Title: Os03g0645100 – Pyruvate dehydrogenase E1 component subunit beta-4, chloroplastic, Oryza sativa

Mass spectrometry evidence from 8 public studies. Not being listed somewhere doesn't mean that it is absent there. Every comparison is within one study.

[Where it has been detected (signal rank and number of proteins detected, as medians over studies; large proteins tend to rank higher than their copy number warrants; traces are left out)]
• anther — #710 of 1700 (1 study)
• leaf — #1800 of 6200 (5 studies, 770 to 5900)
• leaf (Oryza sativa with Magnaporthe oryzae) — #1200 of 2300 (1 study)
• seed — #2700 of 6000 (1 study)
• shoot (Oryza sativa with Rhizoctonia solani) — #2600 of 4300 (1 study)
• shoot — #2600 of 4300 (1 study)
• seedling — #2700 of 4200 (1 study)